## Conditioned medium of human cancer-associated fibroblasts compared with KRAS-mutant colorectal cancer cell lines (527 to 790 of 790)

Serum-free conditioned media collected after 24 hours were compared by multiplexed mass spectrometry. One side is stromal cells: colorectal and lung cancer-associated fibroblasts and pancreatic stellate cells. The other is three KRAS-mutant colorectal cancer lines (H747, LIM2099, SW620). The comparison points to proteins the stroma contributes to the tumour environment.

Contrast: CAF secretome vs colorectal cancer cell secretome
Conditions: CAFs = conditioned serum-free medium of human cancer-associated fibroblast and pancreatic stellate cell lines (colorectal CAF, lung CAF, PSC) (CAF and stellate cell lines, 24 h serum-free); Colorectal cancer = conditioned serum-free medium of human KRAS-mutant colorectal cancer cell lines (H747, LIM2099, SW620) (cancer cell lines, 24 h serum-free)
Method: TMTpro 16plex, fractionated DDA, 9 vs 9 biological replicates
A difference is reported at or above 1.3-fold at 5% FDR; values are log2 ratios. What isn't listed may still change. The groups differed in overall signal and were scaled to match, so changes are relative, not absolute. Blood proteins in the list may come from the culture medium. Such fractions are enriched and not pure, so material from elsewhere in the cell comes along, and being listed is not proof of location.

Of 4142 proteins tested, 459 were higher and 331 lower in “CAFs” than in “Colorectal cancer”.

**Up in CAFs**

| gene | accession | log2 ratio | replicates agreeing |
| --- | --- | --- | --- |
| BMP1 | P13497 | +0.7 | 9/9 |
| ATP5F1B | P06576 | +0.7 | 9/9 |
| OSMR | Q99650 | +0.7 | 9/9 |
| ANGPTL2 | Q9UKU9 | +0.7 | 9/9 |
| SRM | P19623 | +0.7 | 9/9 |
| TMEM237 | Q96Q45 | +0.7 | 9/9 |
| ATP5PF | P18859 | +0.7 | 9/9 |
| TPBG | Q13641 | +0.7 | 9/9 |
| RAI14 | Q9P0K7 | +0.7 | 9/9 |
| AAR2 | Q9Y312 | +0.7 | 7/9 |
| RGMB | Q6NW40 | +0.7 | 9/9 |
| CAVIN2 | O95810 | +0.7 | 9/9 |
| CCL2 | P13500 | +0.7 | 9/9 |
| CRISPLD2 | Q9H0B8 | +0.7 | 9/9 |
| LIMD1 | Q9UGP4 | +0.7 | 9/9 |
| CAMK2D | Q13557 | +0.7 | 9/9 |
| ACAP2 | Q15057 | +0.7 | 9/9 |
| PARVA | Q9NVD7 | +0.7 | 9/9 |
| FAM114A2 | Q9NRY5 | +0.7 | 7/9 |
| ITGB5 | P18084 | +0.7 | 6/6 |
| NFIC | P08651 | +0.7 | 6/6 |
| PAPSS2 | O95340 | +0.7 | 9/9 |
| PLD3 | Q8IV08 | +0.7 | 9/9 |
| ATP2B1 | P20020 | +0.7 | 9/9 |
| MGAT1 | P26572 | +0.7 | 9/9 |
| CSF1 | P09603 | +0.6 | 9/9 |
| HSD17B10 | Q99714 | +0.6 | 9/9 |
| GLUD1 | P00367 | +0.6 | 8/9 |
| SORBS3 | O60504 | +0.6 | 9/9 |
| NUCB2 | P80303 | +0.6 | 9/9 |
| ADH5 | P11766 | +0.6 | 9/9 |
| P3H4 | Q92791 | +0.6 | 6/6 |
| CNN2 | Q99439 | +0.6 | 9/9 |
| ANKHD1 | Q8IWZ3 | +0.6 | 6/6 |
| TXNL1 | O43396 | +0.6 | 9/9 |
| PITRM1 | Q5JRX3 | +0.6 | 9/9 |
| TXNDC5 | Q8NBS9 | +0.6 | 9/9 |
| COLGALT1 | Q8NBJ5 | +0.6 | 9/9 |
| PHLDB1 | Q86UU1 | +0.6 | 6/6 |
| MINK1 | Q8N4C8 | +0.6 | 9/9 |
| ABHD14A | Q9BUJ0 | +0.6 | 6/6 |
| WARS1 | P23381 | +0.6 | 9/9 |
| SIAE | Q9HAT2 | +0.6 | 9/9 |
| NOTCH2 | Q04721 | +0.6 | 9/9 |
| GBE1 | Q04446 | +0.6 | 9/9 |
| NSDHL | Q15738 | +0.6 | 6/6 |
| CDC42EP1 | Q00587 | +0.6 | 6/6 |
| PCDHGC3 | Q9UN70 | +0.6 | 9/9 |
| FLYWCH2 | Q96CP2 | +0.6 | 9/9 |
| PTGR1 | Q14914 | +0.6 | 9/9 |
| SMOC1 | Q9H4F8 | +0.6 | 9/9 |
| MYH9 | P35579 | +0.6 | 9/9 |
| RING1 | Q06587 | +0.6 | 6/6 |
| HEBP1 | Q9NRV9 | +0.6 | 9/9 |
| SOD2 | P04179 | +0.6 | 9/9 |
| TLN1 | Q9Y490 | +0.6 | 9/9 |
| COBLL1 | Q53SF7 | +0.6 | 8/9 |
| SH3PXD2B | A1X283 | +0.6 | 7/9 |
| PHPT1 | Q9NRX4 | +0.6 | 9/9 |
| HCLS1 | P14317 | +0.6 | 9/9 |
| ATL3 | Q6DD88 | +0.6 | 9/9 |
| ASPH | Q12797 | +0.6 | 9/9 |
| ADAMTS12 | P58397 | +0.6 | 9/9 |
| THSD4 | Q6ZMP0 | +0.6 | 9/9 |
| ASMTL | O95671 | +0.6 | 9/9 |
| RIOK2 | Q9BVS4 | +0.6 | 6/6 |
| H6PD | O95479 | +0.6 | 9/9 |
| PEA15 | Q15121 | +0.6 | 9/9 |
| ANGPT1 | Q15389 | +0.6 | 9/9 |
| LPP | Q93052 | +0.6 | 9/9 |
| DLAT | P10515 | +0.6 | 8/9 |
| EPHA4 | P54764 | +0.6 | 9/9 |
| PIH1D1 | Q9NWS0 | +0.6 | 6/6 |
| NAGK | Q9UJ70 | +0.6 | 9/9 |
| ARMC10 | Q8N2F6 | +0.6 | 8/9 |
| UTRN | P46939 | +0.6 | 9/9 |
| BPHL | Q86WA6 | +0.6 | 9/9 |
| RTN1 | Q16799 | +0.5 | 5/6 |
| BOLA3 | Q53S33 | +0.5 | 6/6 |
| BCAT1 | P54687 | +0.5 | 9/9 |
| SAR1A | Q9NR31 | +0.5 | 8/9 |
| SPESP1 | Q6UW49 | +0.5 | 6/6 |
| CD63 | P08962 | +0.5 | 8/9 |
| PLTP | P55058 | +0.5 | 9/9 |
| MAP4K4 | O95819 | +0.5 | 8/9 |
| POLR1A | O95602 | +0.5 | 9/9 |
| GPC1 | P35052 | +0.5 | 9/9 |
| TBC1D5 | Q92609 | +0.5 | 6/6 |
| ARHGEF2 | Q92974 | +0.5 | 9/9 |
| CDH4 | P55283 | +0.5 | 9/9 |
| PLOD3 | O60568 | +0.5 | 9/9 |
| FKBP1A | P62942 | +0.5 | 9/9 |
| PPP1R12C | Q9BZL4 | +0.5 | 9/9 |
| DPYSL3 | Q14195 | +0.5 | 9/9 |
| PTPRS | Q13332 | +0.5 | 9/9 |
| LPXN | O60711 | +0.5 | 9/9 |
| RCN1 | Q15293 | +0.5 | 9/9 |
| SEC23A | Q15436 | +0.5 | 9/9 |
| ENSEMBL:ENSBTAP00000037665 | ENSEMBL:ENSBTAP00000037665 | +0.5 | 9/9 |
| PGD | P52209 | +0.5 | 9/9 |
| FHL2 | Q14192 | +0.5 | 8/9 |
| HSPG2 | P98160 | +0.5 | 8/9 |
| RBMS1 | P29558 | +0.5 | 9/9 |
| MAPK3 | P27361 | +0.5 | 9/9 |
| TRMT5 | Q32P41 | +0.5 | 6/6 |
| SCP2 | P22307 | +0.5 | 9/9 |
| SCYL1 | Q96KG9 | +0.5 | 8/9 |
| DLK2 | Q6UY11 | +0.5 | 9/9 |
| SEC31A | O94979 | +0.5 | 9/9 |
| ACTBL2 | Q562R1 | +0.5 | 9/9 |
| ANXA1 | P04083 | +0.5 | 9/9 |
| PHGDH | O43175 | +0.5 | 9/9 |
| PDPR | Q8NCN5 | +0.5 | 8/9 |
| TFPI2 | P48307 | +0.5 | 9/9 |
| GNAI2 | P04899 | +0.5 | 9/9 |
| AIF1L | Q9BQI0 | +0.5 | 7/9 |
| CCN2 | P29279 | +0.5 | 8/9 |
| POGLUT3 | Q7Z4H8 | +0.5 | 9/9 |
| RHOG | P84095 | +0.5 | 8/9 |
| PALM2AKAP2 | Q9Y2D5 | +0.5 | 9/9 |
| METRNL | Q641Q3 | +0.5 | 9/9 |
| ACOT1 | Q86TX2 | +0.5 | 8/9 |
| DUS3L | Q96G46 | +0.5 | 7/9 |
| RNH1 | P13489 | +0.5 | 9/9 |
| NCK1 | P16333 | +0.5 | 8/9 |
| PRKAG2 | Q9UGJ0 | +0.5 | 9/9 |
| THBS3 | P49746 | +0.5 | 9/9 |
| VWF | P04275 | +0.5 | 9/9 |
| PPM1F | P49593 | +0.5 | 9/9 |
| HDLBP | Q00341 | +0.5 | 9/9 |
| PPP1CC | P36873 | +0.5 | 9/9 |
| ZC3HC1 | Q86WB0 | +0.5 | 6/6 |
| MYL6 | P60660 | +0.5 | 9/9 |
| GCLM | P48507 | +0.5 | 8/9 |
| PFN2 | P35080 | +0.5 | 9/9 |
| TUFM | P49411 | +0.5 | 9/9 |
| IL6ST | P40189 | +0.5 | 9/9 |
| TNFRSF6B | O95407 | +0.5 | 9/9 |
| IGF2BP2 | Q9Y6M1 | +0.5 | 9/9 |
| ARPC1A | Q92747 | +0.5 | 9/9 |
| SDHA | P31040 | +0.5 | 9/9 |
| EIF4G3 | O43432 | +0.5 | 9/9 |
| RAB13 | P51153 | +0.5 | 8/9 |
| HSPA2 | P54652 | +0.5 | 9/9 |
| UAP1 | Q16222 | +0.5 | 9/9 |
| TMED10 | P49755 | +0.4 | 9/9 |
| ACAT1 | P24752 | +0.4 | 9/9 |
| CALB2 | P22676 | +0.4 | 9/9 |
| EHBP1L1 | Q8N3D4 | +0.4 | 9/9 |
| PPFIBP1 | Q86W92 | +0.4 | 9/9 |
| CORO1C | Q9ULV4 | +0.4 | 9/9 |
| OLFM1 | Q99784 | +0.4 | 9/9 |
| AAMDC | Q9H7C9 | +0.4 | 9/9 |
| CPE | P16870 | +0.4 | 9/9 |
| PTPN12 | Q05209 | +0.4 | 9/9 |
| STAT1 | P42224 | +0.4 | 8/9 |
| MOGS | Q13724 | +0.4 | 8/9 |
| PFKL | P17858 | +0.4 | 9/9 |
| TOM1 | O60784 | +0.4 | 7/9 |
| CHID1 | Q9BWS9 | +0.4 | 9/9 |
| SEMA3C | Q99985 | +0.4 | 9/9 |
| PCK2 | Q16822 | +0.4 | 9/9 |
| CALR | P27797 | +0.4 | 9/9 |
| ATP5F1A | P25705 | +0.4 | 9/9 |
| ATP1A1 | P05023 | +0.4 | 9/9 |
| GALNT2 | Q10471 | +0.4 | 9/9 |
| GNA11 | P29992 | +0.4 | 9/9 |
| SEC16A | O15027 | +0.4 | 9/9 |
| MAP2 | P11137 | +0.4 | 9/9 |
| KLC1 | Q07866 | +0.4 | 9/9 |
| ME2 | P23368 | +0.4 | 9/9 |
| RAB11FIP5 | Q9BXF6 | +0.4 | 6/6 |
| ARF4 | P18085 | +0.4 | 9/9 |
| ARHGAP1 | Q07960 | +0.4 | 9/9 |
| SCG2 | P13521 | +0.4 | 9/9 |
| MAP2K3 | P46734 | +0.4 | 9/9 |
| ITGA4 | P13612 | +0.4 | 9/9 |
| FSCN1 | Q16658 | +0.4 | 9/9 |
| ITSN1 | Q15811 | +0.4 | 8/9 |
| COPS7A | Q9UBW8 | +0.4 | 9/9 |
| SLIT2 | O94813 | +0.4 | 8/9 |
| PYROXD1 | Q8WU10 | +0.4 | 6/6 |
| HMCN1 | Q96RW7 | +0.4 | 9/9 |
| AKAP1 | Q92667 | +0.4 | 8/9 |
| EPB41L2 | O43491 | +0.4 | 8/9 |
| EXOC3 | O60645 | +0.4 | 6/6 |
| PPT2 | Q9UMR5 | +0.4 | 8/9 |
| ENSEMBL:ENSBTAP00000007350 | ENSEMBL:ENSBTAP00000007350 | +0.4 | 9/9 |
| SEPTIN11 | Q9NVA2 | +0.4 | 9/9 |
| CTSL | P07711 | +0.4 | 9/9 |
| SUMF2 | Q8NBJ7 | +0.4 | 8/9 |
| CDH2 | P19022 | +0.4 | 9/9 |
| MARK2 | Q7KZI7 | +0.4 | 8/9 |
| TGM2 | P21980 | +0.4 | 9/9 |
| UBXN4 | Q92575 | +0.4 | 9/9 |
| SPINK1 | P00995 | +0.4 | 9/9 |

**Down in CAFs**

| gene | accession | log2 ratio | replicates agreeing |
| --- | --- | --- | --- |
| RPRD1B | Q9NQG5 | -0.5 | 8/9 |
| DSG2 | Q14126 | -0.5 | 9/9 |
| PSMA6 | P60900 | -0.5 | 9/9 |
| GSR | P00390 | -0.5 | 8/9 |
| HSPA4 | P34932 | -0.5 | 9/9 |
| CCDC47 | Q96A33 | -0.5 | 9/9 |
| IST1 | P53990 | -0.5 | 9/9 |
| HTATSF1 | O43719 | -0.5 | 9/9 |
| CPSF6 | Q16630 | -0.5 | 9/9 |
| PFDN4 | Q9NQP4 | -0.5 | 9/9 |
| UBE2D2 | P62837 | -0.5 | 9/9 |
| CDK9 | P50750 | -0.5 | 9/9 |
| SRP14 | P37108 | -0.5 | 9/9 |
| THOC2 | Q8NI27 | -0.4 | 9/9 |
| HNRNPF | P52597 | -0.4 | 9/9 |
| PSMA1 | P25786 | -0.4 | 9/9 |
| PDS5B | Q9NTI5 | -0.4 | 9/9 |
| LSM7 | Q9UK45 | -0.4 | 9/9 |
| RBBP7 | Q16576 | -0.4 | 8/9 |
| RPL23A | P62750 | -0.4 | 9/9 |
| DBI | P07108 | -0.4 | 8/9 |
| SF3B2 | Q13435 | -0.4 | 9/9 |
| LAP3 | P28838 | -0.4 | 9/9 |
| STEEP1 | Q9H5V9 | -0.4 | 6/6 |
| NUP43 | Q8NFH3 | -0.4 | 6/6 |
| PIN4 | Q9Y237 | -0.4 | 8/9 |
| LDHA | P00338 | -0.4 | 9/9 |
| BUB3 | O43684 | -0.4 | 9/9 |
| STIM1 | Q13586 | -0.4 | 9/9 |
| PFDN5 | Q99471 | -0.4 | 9/9 |
| TAF7 | Q15545 | -0.4 | 9/9 |
| NCSTN | Q92542 | -0.4 | 9/9 |
| ADK | P55263 | -0.4 | 9/9 |
| PTGES3 | Q15185 | -0.4 | 9/9 |
| CSNK2A1 | P68400 | -0.4 | 9/9 |
| EFCAB14 | O75071 | -0.4 | 9/9 |
| PSMB7 | Q99436 | -0.4 | 9/9 |
| CDK12 | Q9NYV4 | -0.4 | 9/9 |
| POLR2D | O15514 | -0.4 | 9/9 |
| PPIA | P62937 | -0.4 | 9/9 |
| PEBP1 | P30086 | -0.4 | 9/9 |
| RCC2 | Q9P258 | -0.4 | 9/9 |
| COPS9 | Q8WXC6 | -0.4 | 8/9 |
| NOL7 | Q9UMY1 | -0.4 | 9/9 |
| C9orf78 | Q9NZ63 | -0.4 | 9/9 |
| PPP4R2 | Q9NY27 | -0.4 | 9/9 |
| GOT1 | P17174 | -0.4 | 9/9 |
| CEBPZ | Q03701 | -0.4 | 9/9 |
| PEF1 | Q9UBV8 | -0.4 | 9/9 |
| PSMB3 | P49720 | -0.4 | 9/9 |
| CETN2 | P41208 | -0.4 | 9/9 |
| MATR3 | P43243 | -0.4 | 9/9 |
| TSSC4 | Q9Y5U2 | -0.4 | 8/9 |
| PFDN2 | Q9UHV9 | -0.4 | 9/9 |
| SGTA | O43765 | -0.4 | 9/9 |
| S100A6 | P06703 | -0.4 | 8/9 |
| PFDN1 | O60925 | -0.4 | 9/9 |
| AK2 | P54819 | -0.4 | 9/9 |
| PSMA3 | P25788 | -0.4 | 9/9 |
| DDB1 | Q16531 | -0.4 | 9/9 |
| STXBP2 | Q15833 | -0.4 | 9/9 |
| TSNAX | Q99598 | -0.4 | 9/9 |
| POLR2E | P19388 | -0.4 | 9/9 |
| RPLP2 | P05387 | -0.4 | 9/9 |
| ZFP91 | Q96JP5 | -0.4 | 9/9 |
| RWDD1 | Q9H446 | -0.4 | 9/9 |
| CLTA | P09496 | -0.4 | 9/9 |
| ZNG1B | Q8IUF1 | -0.4 | 9/9 |